**PDC1 – Pyruvate decarboxylase 1 in Arabidopsis thaliana**

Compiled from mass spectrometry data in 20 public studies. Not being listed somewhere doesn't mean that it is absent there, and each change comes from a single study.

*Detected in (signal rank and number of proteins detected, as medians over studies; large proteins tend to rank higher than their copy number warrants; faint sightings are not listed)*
- cultured cells	no. 110 of 3500 (3 studies, 99 to 780)
- cell suspension culture	no. 490 of 4800 (1 study)
- mature pollen	no. 580 of 3700 (1 study)
- root	no. 1300 of 7100 (4 studies, 200 to 5200)
- embryo	no. 710 of 1900 (1 study)
- seedling	no. 1700 of 4000 (5 studies, 620 to 1800)
- seed	no. 2500 of 7800 (1 study)

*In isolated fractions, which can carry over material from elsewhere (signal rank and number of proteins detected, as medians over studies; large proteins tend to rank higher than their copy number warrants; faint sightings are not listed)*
- cell suspension culture, soluble fraction	no. 140 of 6000 (1 study)
- seed, monosomes	no. 1300 of 5900 (1 study)

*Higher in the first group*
- bpg2 mutant with heterozygous uS10c deletion vs wild type, in 3-day-old Arabidopsis thaliana seedlings: 4.6x (n=3)
- lincomycin vs untreated, in Col-0, in 6-day-old Arabidopsis thaliana Col-0 seedlings: 1.8x (n=3)
- carbon starvation vs control with carbon, in Arabidopsis thaliana Col-0 plants: 1.6x (n=4)
- nitrogen starvation vs control with nitrogen, in Arabidopsis thaliana Col-0 plants: 1.6x (n=4)
- carbon starvation vs control with carbon, in atg5 knockout, in Arabidopsis thaliana plants: 2.3x (n=4)
- nitrogen starvation vs control with nitrogen, in atg5 knockout, in Arabidopsis thaliana plants: 5.9x (n=4); this study has 3 more such comparisons

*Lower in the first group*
- light-grown vs dark-grown, in Arabidopsis thaliana cell suspension cultures: 1.6x (n=4)